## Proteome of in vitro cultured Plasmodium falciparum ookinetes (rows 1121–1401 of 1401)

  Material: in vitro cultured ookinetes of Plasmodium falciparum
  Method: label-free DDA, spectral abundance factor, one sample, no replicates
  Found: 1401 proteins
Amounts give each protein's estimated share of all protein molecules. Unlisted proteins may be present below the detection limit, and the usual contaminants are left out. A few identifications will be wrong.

Symbol	Accession	Protein name	Abundance (ppm)
NUP637	PF3D7_0609000	nucleoporin NUP637, putative	47
BET5	PF3D7_1405200	trafficking protein particle complex subunit 1, putative	46
CDPK7	PF3D7_1123100	calcium-dependent protein kinase 7	46
NUP176	PF3D7_1352400	nucleoporin NUP176, putative	46
DHHC3	PF3D7_1121000	palmitoyltransferase DHHC3	46
GCN5	PF3D7_0823300	histone acetyltransferase GCN5	46
DBP8	PF3D7_1332700	ATP-dependent RNA helicase DBP8, putative	45
DPH6	PF3D7_1222500	diphthine--ammonia ligase, putative	45
NUP138	PF3D7_0903500	nucleoporin NUP138, putative	45
MAL7P1.110	Q8IBP3	Inosine triphosphate pyrophosphatase	45
PI4KB	PF3D7_0509800	phosphatidylinositol 4-kinase beta	44
PSD	PF3D7_0927900	phosphatidylserine decarboxylase	44
LPL1	PF3D7_1476700	lysophospholipase LPL1	44
MLH	PF3D7_1117800	DNA mismatch repair protein MLH	44
PGPS	PF3D7_0820200	phosphatidylglycerophosphate synthase	44
SR25	PF3D7_0713400	GPCR-like receptor SR25	44
HEUL	PF3D7_0826100	HECT-like E3 ubiquitin ligase, putative	43
SENP1	PF3D7_1233900	sentrin-specific protease 1	43
SRP9	PF3D7_0729000	signal recognition particle subunit SRP9	43
UROD	PF3D7_0607300	uroporphyrinogen III decarboxylase	43
NUP313	PF3D7_1446500	nucleoporin NUP313, putative	43
COG2	PF3D7_1130500	conserved oligomeric Golgi complex subunit 2, putative	43
DRN1	PF3D7_1220400	debranching enzyme-associated ribonuclease, putative	43
CBWD1	PF3D7_1405500	COBW domain-containing protein 1, putative	43
PNO1	PF3D7_1469300	pre-rRNA-processing protein PNO1, putative	42
DHX57	PF3D7_0310500	ATP-dependent RNA helicase DHX57, putative	42
PTP7	O97336	EMP1 trafficking protein-7	42
PK4	C6KTB8	Eukaryotic translation initiation factor 2-alpha kinase PK4	42
PFD1115c	Q8IFN0	Uncharacterized protein PFD1115c	41
MSP4	PF3D7_0207000	merozoite surface protein 4	41
AKIT10	PF3D7_0307700	apicomplexan kinetochore protein 10, putative	40
RRP42	PF3D7_1340100	exosome complex component RRP42, putative	40
NIF3	PF3D7_1355700	NLI interacting factor-like phosphatase, putative	40
AP2-G5	PF3D7_1139300	AP2 domain transcription factor AP2-G5	39
MGET	PF3D7_1469900	protein MGET	39
PPM4	PF3D7_1249300	protein phosphatase PPM4, putative	39
BDP2	PF3D7_1212900	bromodomain protein 2, putative	39
PF07_0021	Q8IC19	Uncharacterized protein PF07_0021	38
CPSF3	PF3D7_1438500	cleavage and polyadenylation specificity factor subunit 3, putative	38
MIT2	PF3D7_1304200	CorA-like Mg2+ transporter protein, putative	38
DHHC9	PF3D7_1115900	palmitoyltransferase DHHC9	38
XPD	PF3D7_0934100	TFIIH basal transcription factor complex helicase XPD subunit	38
ARK2	PF3D7_0309200	aurora-related kinase ARK2, putative	38
MKP1	PF3D7_1305500	mitogen-activated protein kinase phosphatase 1, putative	38
ALP5b	PF3D7_0409900	actin-like protein, putative	37
KRR1	PF3D7_0208200	KRR1 small subunit processome component, putative	37
FabG	PF3D7_0922900	3-oxoacyl-[acyl-carrier-protein] reductase	37
ALP5a	PF3D7_0910700	actin-like protein, putative	37
VPS33	PF3D7_0935200	vacuolar protein sorting-associated protein 33, putative	37
SRPK2	PF3D7_1443000	serine/threonine protein kinase	37
SAP18	PF3D7_0711400	histone deacetylase complex subunit SAP18, putative	37
HRD3	PF3D7_1448400	ubiquitin-protein ligase, putative	37
MFR1	PF3D7_0614300	major facilitator superfamily-related transporter, putative	37
RRP41	PF3D7_1427800	exosome complex component RRP41	36
ENR	PF3D7_0615100	enoyl-acyl carrier reductase	36
CPR	PF3D7_1450300	NADPH--cytochrome P450 reductase, putative	36
COG6	PF3D7_1465100	conserved oligomeric Golgi complex subunit 6, putative	36
SNRNP27	PF3D7_0818000	U4/U6.U5 small nuclear ribonucleoprotein, putative	36
ACS5	PF3D7_0731600	acyl-CoA synthetase	36
EBA175	PF3D7_0731500	erythrocyte binding antigen-175	36
PRP38B	PF3D7_1407300	pre-mRNA-splicing factor 38B, putative	35
MAAP	PF3D7_1035900	merozoites-associated armadillo repeats protein	35
MFR3	PF3D7_0312500	multidrug-resistant modulator MFR3	35
VPS16	PF3D7_1239900	vacuolar protein sorting-associated protein 16, putative	34
MRK	PF3D7_1014400	MO15-related protein kinase	34
VPS46	PF3D7_0906100	vacuolar protein sorting-associated protein 46, putative	34
NT2	PF3D7_0824400	nucleoside transporter 2	34
KIC7	PF3D7_0813000	protein KIC7	33
PELO	PF3D7_0722100	protein pelota homolog, putative	33
EH2	PF3D7_1401300	epoxide hydrolase 2	33
ETRAMP4	PF3D7_0423700	early transcribed membrane protein 4	33
RESA3	PF3D7_1149200	ring-infected erythrocyte surface antigen	33
DCP2	PF3D7_1308900	mRNA-decapping enzyme 2, putative	32
MT-A70	PF3D7_0729500	N6-adenosine-methyltransferase MT-A70	32
COG4	PF3D7_0615800	conserved oligomeric Golgi complex subunit 4, putative	32
PPP1	PF3D7_1212100	peripheral plastid protein 1, putative	32
GPR180	PF3D7_1213500	integral membrane protein GPR180, putative	32
PTP5	PF3D7_1002100	EMP1-trafficking protein	32
SEC24B	PF3D7_0405100	protein transport protein Sec24B, putative	31
YTM1	PF3D7_0630500	ribosome biogenesis protein YTM1, putative	31
ZNF2	PF3D7_1009400	zinc finger protein, putative	31
NUP434	PF3D7_0212500	nucleoporin NUP434, putative	31
LRR13	PF3D7_1228100	leucine-rich repeat protein	30
CCT	PF3D7_1316600	choline-phosphate cytidylyltransferase	30
RON2	PF3D7_1452000	rhoptry neck protein 2	29
MyoK	PF3D7_1140500	myosin K, putative	29
GEX1	PF3D7_1363800	nuclear fusion protein, putative	29
CARM1	PF3D7_0811500	histone-arginine methyltransferase CARM1, putative	29
ABCI3	PF3D7_0319700	ABC transporter I family member 1, putative	29
SUB1	Q8I0V0	Subtilisin-like protease 1	29
CPalpha	PF3D7_0528500	F-actin-capping protein subunit alpha, putative	29
ATG23	PF3D7_1126700	conserved Plasmodium protein, unknown function	29
PFD0985w	Q8I1N6	AP2/ERF domain-containing protein PFD0985w	29
VPS53	PF3D7_0727000	vacuolar protein sorting-associated protein 53, putative	29
PFS2	PF3D7_1241100	polyadenylation factor subunit 2, putative	29
RAMA	PF3D7_0707300	rhoptry-associated membrane antigen	28
KRI1	PF3D7_0825500	protein KRI1, putative	28
SERA4	PF3D7_0207700	serine repeat antigen 4	28
PES	Q8IIS5	Pescadillo homolog	28
PPKL	PF3D7_1466100	protein phosphatase containing kelch-like domains	28
MED10	PF3D7_0707600	mediator of RNA polymerase II transcription subunit 10, putative	27
YTH1	PF3D7_1419900	YTH domain-containing protein 1, putative	27
NHE	PF3D7_1303500	sodium/hydrogen exchanger	27
ABCB5	PF3D7_1339900	ABC transporter B family member 5, putative	26
LSA3	PF3D7_0220000	liver stage antigen 3	26
MCM8	PF3D7_1211300	DNA helicase MCM8, putative	25
VPS18	PF3D7_1309700	vacuolar protein sorting-associated protein 18, putative	25
GCD10	PF3D7_0912800	tRNA (adenine(58)-N(1))-methyltransferase non-catalytic subunit TRM6, putative	25
AMA1	PF3D7_1133400	apical membrane antigen 1	25
RA	PF3D7_1012200	rhoptry associated adhesin	25
RBM22	Q8I4V2	Pre-mRNA-splicing factor RBM22 homolog	25
PSS	PF3D7_1366800	phosphatidylserine synthase	25
MSH2-1	PF3D7_1427500	DNA mismatch repair protein MSH2, putative	25
FIKK9.3	PF3D7_0902200	serine/threonine protein kinase, FIKK family	25
VPS3	PF3D7_1423800	vacuolar protein sorting-associated protein 3, putative	24
PNPLA3	PF3D7_0924000	patatin-like phospholipase 3	24
NUP390	PF3D7_0212400	nucleoporin NUP390, putative	24
PFA_0530c	Q8I236	Adenylate kinase isoenzyme 6 homolog	24
CAPH	PF3D7_1304000	condensin complex subunit 2, putative	24
PFC0810c	O77374	Uncharacterized protein PFC0810c	24
PFC0245c	O97239	Protein DOP1 homolog PFC0245c	24
POFUT2	PF3D7_0909200	GDP-fucose protein O-fucosyltransferase 2	24
DDX51	PF3D7_0405000	ATP-dependent RNA helicase DDX51, putative	24
SSB	PF3D7_0508800	single-stranded DNA-binding protein	23
STT3	PF3D7_1116600	dolichyl-diphosphooligosaccharide--protein glycosyltransferase subunit STT3, putative	23
TRAPPC13	PF3D7_0501900	trafficking protein particle complex subunit 13, putative	23
TryThrA	PF3D7_0830500	sporozoite and liver stage tryptophan-rich protein, putative	23
PRP38A	PF3D7_1132600	pre-mRNA-splicing factor 38A, putative	23
SF3B4	PF3D7_1420000	splicing factor 3B subunit 4, putative	23
DGK1	PF3D7_0930500	diacylglycerol kinase, putative	23
UPF2	PF3D7_0925800	regulator of nonsense transcripts 2, putative	23
CAPD2	PF3D7_1403100	condensin complex subunit 1, putative	23
NOG1	PF3D7_0612900	nucleolar GTP-binding protein 1, putative	23
MAK5	PF3D7_1445200	ATP-dependent RNA helicase MAK5, putative	22
DRS1	PF3D7_1251500	ATP-dependent RNA helicase DRS1, putative	22
NOT1	PF3D7_1417200	CCR4-NOT transcription complex subunit NOT1, putative	22
DDX3X	PF3D7_1031500	ATP-dependent DNA helicase DDX3X	22
PMRT1	Q8II12	Plasma membrane resident transporter 1	22
PRP17	PF3D7_1220100	pre-mRNA-processing factor 17, putative	22
CRK3	PF3D7_0415300	cdc2-related protein kinase 3	22
DBP6	PF3D7_1307300	ATP-dependent RNA helicase DBP6, putative	21
DPH2	PF3D7_1429500	diphthamide biosynthesis protein 2, putative	21
NUP205	PF3D7_1364200	nucleoporin NUP205, putative	21
TFB4	PF3D7_1353500	RNA polymerase II transcription factor B subunit 4, putative	20
MED14	PF3D7_0709300	mediator of RNA polymerase II transcription subunit 14, putative	20
HAP2P	PF3D7_0816300	male gamete fusion factor HAP2P	20
HAP2	PF3D7_1014200	male gamete fusion factor HAP2	20
PF3D7_1225600	Q8I5G1	Uncharacterized protein PF3D7_1225600	20
TUM1	PF3D7_1206400	thiosulfate sulfurtransferase, putative	19
DBLMSP	PF3D7_1035700	duffy binding-like merozoite surface protein	19
ATPase7	PF3D7_0319000	P4-type ATPase ATP7, putative	19
PF10_0343	Q03400	S-antigen protein	19
CDC50A	PF3D7_0719500	cell division control protein CDC50A	19
AARP2	PF3D7_0106700	small ribosomal subunit assembling AARP2 protein	19
TKL3	PF3D7_1349300	tyrosine kinase-like protein	18
U5MTase	PF3D7_1133800	RNA (uracil-5-)methyltransferase	18
PMIX	Q8ILG2	Plasmepsin IX	18
PWP1	PF3D7_1237600	periodic tryptophan protein 1, putative	18
RRP6	PF3D7_1449700	exosome complex exonuclease RRP6	18
PF3D7_0305200	O97237	GRIP and coiled-coil domain-containing protein	18
SERA6	Q9TY96	Serine-repeat antigen protein 6	17
ROP14	PF3D7_0613300	rhoptry protein ROP14	17
PFI0700c	C0H537	tRNA (guanine(37)-N(1))-methyltransferase	17
ACBP1	PF3D7_1329700	apicoplast calcium binding protein 1	17
USP	PF3D7_0403500	ubiquitin-specific protease	17
RON11	PF3D7_1463900	rhoptry neck protein 11, putative	17
PAGM	PF3D7_1130000	phosphoacetylglucosamine mutase, putative	17
TFB2	PF3D7_1244200	RNA polymerase II transcription factor B subunit 2, putative	16
CAF1	PF3D7_0811300	CCR4-associated factor 1	16
FVRT1	Q8I3M7	Divalent metal transporter 1	16
MSCS	PF3D7_1107900	mechanosensitive ion channel protein, putative	16
NEP1	PF3D7_0821500	ribosomal RNA small subunit methyltransferase NEP1, putative	16
CYP32	PF3D7_1215200	peptidyl-prolyl cis-trans isomerase	16
RHOP148	PF3D7_1366400	rhoptry protein RHOP148	16
MOP	PF3D7_0917000	merozoite organizing protein	16
FIKK12	PF3D7_1200800	serine/threonine protein kinase, FIKK family	16
RBAP46	PF3D7_1433300	histone-binding protein RBBP7, putative	16
KIC5	PF3D7_1138700	protein KIC5	15
SEPSECS	PF3D7_1205100	O-phosphoseryl-tRNA(Sec) selenium transferase, putative	15
XPB	PF3D7_1037600	TFIIH basal transcription factor complex helicase XPB subunit, putative	15
PF11_0213	Q8IIG1	Uncharacterized protein PF3D7_1120600	15
ATP23	PF3D7_1441700	mitochondrial inner membrane protease ATP23, putative	15
ACS7	PF3D7_1200700	acyl-CoA synthetase	14
RCL1	PF3D7_1471000	RNA 3'-terminal phosphate cyclase-like protein, putative	14
PUF3	PF3D7_0621300	mRNA-binding protein PUF3	14
PP7	PF3D7_1423300	serine/threonine protein phosphatase 7	14
PPM10	PF3D7_1009600	protein phosphatase PPM10, putative	14
RAD2	PF3D7_0206000	DNA repair protein RAD2, putative	13
LRR12	PF3D7_1249600	leucine-rich repeat protein	13
FLP	PF3D7_0806300	ferlin-like protein, putative	13
AMPD	PF3D7_1329400	AMP deaminase	13
MSP3	PF3D7_1035400	merozoite surface protein 3	13
MFS4	PF3D7_1203400	major facilitator superfamily domain-containing protein, putative	12
ELP3	PF3D7_1227800	elongator complex protein 3, putative	12
UTP12	PF3D7_1448000	U3 small nucleolar RNA-associated protein 12, putative	12
ALP3	PF3D7_0728200	actin-like protein, putative	12
ADA2	PF3D7_1014600	transcriptional coactivator ADA2	12
NOT4	PF3D7_1235300	CCR4-NOT transcription complex subunit 4, putative	12
TCF25	PF3D7_0506800	transcription factor 25, putative	12
SELB	PF3D7_0110100	selenocysteine-specific elongation factor, putative	12
SKA1	PF3D7_0911200	spindle and kinetochore-associated protein 1, putative	11
PF3D7_0104100	Q8I299	Putative iron transporter	11
MYST	PF3D7_1118600	histone acetyltransferase MYST	11
CYP72	PF3D7_0930600	peptidyl-prolyl cis-trans isomerase	11
MtDNAP	PF3D7_0625300	mitochondrial DNA polymerase	11
RPC2	PF3D7_1206600	DNA-directed RNA polymerase III subunit RPC2, putative	11
CCR4-2	PF3D7_1363500	CCR4 domain-containing protein 2, putative	11
JmjC1	PF3D7_0809900	JmjC domain-containing protein 1, putative	11
AP2-G2	PF3D7_1408200	AP2 domain transcription factor AP2-G2	10
ABCB7	PF3D7_1209900	ABC transporter B family member 7, putative	10
ATP12	PF3D7_1025200	ATP synthase mitochondrial F1 complex assembly factor 2, putative	10
EpsL	PF3D7_1245800	epsin-like protein, putative	10
PF13_0277	Q8IDG7	Uncharacterized protein PF13_0277	9.7
RH2b	C0H5F4	Reticulocyte-binding protein homolog 2b	9.6
PPM9	PF3D7_0520100	protein phosphatase PPM9, putative	9.5
AOP	PF3D7_0729200	1-cys peroxiredoxin	9.3
HAT1	PF3D7_0416400	histone acetyltransferase, putative	8.8
RAD21	PF3D7_1440100	cohesin complex subunit RAD21	8.8
GDH2	PF3D7_1430700	NADP-specific glutamate dehydrogenase	8.7
CARL	PF3D7_0321900	cyclic amine resistance locus protein	8.7
PANK1	PF3D7_1420600	pantothenate kinase 1	8.6
ATG7	PF3D7_1126100	autophagy-related protein 7, putative	8.5
IPK2	PF3D7_1316100	inositol polyphosphate kinase, putative	8.3
AP2-O	PF3D7_1143100	AP2 domain transcription factor AP2-O	8.3
EF-G	PF3D7_1233000	elongation factor G	8.3
VPS52	PF3D7_1323800	vacuolar protein sorting-associated protein 52, putative	8.2
EMP3	PF3D7_0201900	erythrocyte membrane protein 3	8.2
PIGO	PF3D7_1214100	GPI ethanolamine phosphate transferase 3, putative	8.1
HDP1	PF3D7_1466200	homeodomain-like protein HDP1	7.9
NCR1	Q8I266	Niemann-Pick type C1-related protein	7.6
STARP	PF3D7_0702300	sporozoite threonine and asparagine-rich protein	7.5
HAS1	PF3D7_0630900	ATP-dependent RNA helicase HAS1	7.4
TRS85	PF3D7_0505100	trafficking protein particle complex subunit 8, putative	7.3
BLEB	PF3D7_0704300	basal complex protein BLEB	7.2
PSOP7	PF3D7_1340000	secreted ookinete protein, putative	7.2
SERA3	PF3D7_0207800	serine repeat antigen 3	7.2
PAP	PF3D7_0625600	poly(A) polymerase PAP, putative	7
COG3	PF3D7_1335700	conserved oligomeric Golgi complex subunit 3, putative	6.9
PIESP1	PF3D7_0310400	parasite-infected erythrocyte surface protein	6.9
SR140	PF3D7_1402700	U2 snRNP-associated SURP motif-containing protein, putative	6.8
SIAP1	PF3D7_0408600	sporozoite invasion-associated protein 1	6.8
PNPLA2	PF3D7_1358000	patatin-like phospholipase 2	6.6
DHHC5	PF3D7_1322500	palmitoyltransferase DHHC5	6.6
RH4	PF3D7_0424200	reticulocyte binding protein homologue 4	6.5
MFR2	PF3D7_0104700	major facilitator superfamily-related transporter, putative	6.3
ABCk2	PF3D7_1414500	atypical protein kinase, ABC-1 family, putative	5.6
ROPE	O96133	Repetitive organellar protein	5.6
FRM2	PF3D7_1219000	formin 2	5.2
PL	PF3D7_0629300	phospholipase, putative	5.2
MAK16	PF3D7_0203700	protein MAK16, putative	5.1
UTP4	PF3D7_1333600	U3 small nucleolar RNA-associated protein 4, putative	5
RNF5	PF3D7_0627300	E3 ubiquitin-protein ligase RNF5, putative	5
VPS9	PF3D7_0815800	vacuolar protein sorting-associated protein 9, putative	4.9
CINCH	PF3D7_0407800	protein CINCH	4.5
RPA2	PF3D7_1134700	DNA-directed RNA polymerase I subunit RPA2, putative	4.4
ABCB6	Q8IDH9	ABC transporter ATM1	4.2
UTP21	PF3D7_1357700	U3 small nucleolar RNA-associated protein 21, putative	3.7
PFE0100w	Q8I480	RING finger protein PFE0100w	3.5
PPM8	PF3D7_1135100	protein phosphatase PPM8, putative	3.2
SAS4	PF3D7_1458500	spindle assembly abnormal protein 4, putative	3
BDP3	PF3D7_0110500	bromodomain protein 3, putative	2.9
GCbeta	Q8IDA0	Guanylate cyclase beta	2.8
SERA7	PF3D7_0207400	serine repeat antigen 7	2.4
ICM1	PF3D7_1231400	membrane protein ICM1	2.3
MCA2	Q8IL84	Metacaspase-2	2.2
ARP6	PF3D7_0719300	actin-related protein ARP6	2.2
PF08_0048	C0H4W3	Probable ATP-dependent helicase PF08_0048	2.1
MyoE	PF3D7_0613900	myosin E, putative	2.1
TOC75	PF3D7_1234600	protein TOC75, putative	2
PHD2	PF3D7_1433400	PHD finger protein PHD2, putative	1.9
AAP2	PF3D7_1312800	protein AAP2	1.9
HDA2	PF3D7_1008000	histone deacetylase 2	1.9
UvrD	PF3D7_0514100	ATP-dependent DNA helicase UvrD	1.5
Pf332	PF3D7_1149000	antigen 332, DBL-like protein	1.5
BDCP	PF3D7_1124100	BEACH domain-containing protein, putative	1.3
PPP8	PF3D7_1018200	pseudophosphatase PPP8	1
EST	PF3D7_0718100	exported serine/threonine protein kinase	0.83
LSD1	PF3D7_1211600	lysine-specific histone demethylase 1, putative	0.75
PHD1	PF3D7_1008100	PHD finger protein PHD1	0.58
GCalpha	Q8IHY1	Guanylate cyclase alpha	0.53
PFE0570w	Q8I3Z1	MATH and LRR domain-containing protein PFE0570w	0.44